# lbp-3 (Fatty acid-binding protein homolog 3) in Caenorhabditis elegans

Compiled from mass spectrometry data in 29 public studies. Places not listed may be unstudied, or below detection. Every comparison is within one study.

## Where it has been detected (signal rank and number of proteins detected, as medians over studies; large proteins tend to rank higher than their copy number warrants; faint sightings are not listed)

- young adult	no. 540 of 4900 (3 studies, 440 to 2700)
- whole animal	no. 870 of 4700 (4 studies, 490 to 1300)
- L4 larva	no. 800 of 3800 (2 studies, 620 to 990)
- larva	no. 760 of 3300 (1 study)
- dauer larva	no. 740 of 3100 (1 study)
- whole organism	no. 900 of 4100 (6 studies, 450 to 1100)
- intestine	no. 700 of 2100 (1 study)
- whole body	no. 870 of 3300 (8 studies, middle half 730 to 1000)
- gravid adult	no. 1100 of 3400 (1 study)
- embryo	no. 850 of 1900 (1 study)
- adult worm	no. 900 of 2100 (1 study)
- gonad	no. 1000 of 2500 (1 study)
- whole worm	no. 860 of 1400 (1 study)

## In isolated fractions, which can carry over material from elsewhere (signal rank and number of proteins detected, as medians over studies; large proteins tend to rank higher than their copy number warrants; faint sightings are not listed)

- whole-animal lysate, soluble fraction	no. 560 of 4000 (1 study)

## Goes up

- adult day 10 vs adult day 1 [single whole adult Caenorhabditis elegans worms]: 5-fold (n=10)
- adult day 5 vs adult day 1 [single whole adult Caenorhabditis elegans worms]: 3.9-fold (n=11)
- daf-2(e1370) vs wild type, both at day 15 of adulthood [whole adult C. elegans worms]: 1.8-fold (n=4)

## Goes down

- mobility class C vs mobility class A [single whole aged Caenorhabditis elegans worms]: 6.1-fold (n=10)
- mobility class C vs mobility class B [single whole aged Caenorhabditis elegans worms]: 5.8-fold (n=10)

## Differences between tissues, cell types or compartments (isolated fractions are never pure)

- gonad vs intestine, single-worm tissue [Caenorhabditis elegans]: 2.1-fold lower (n=6)
- gonad vs intestine, tissue pooled from five worms [Caenorhabditis elegans]: 3.1-fold lower (n=4)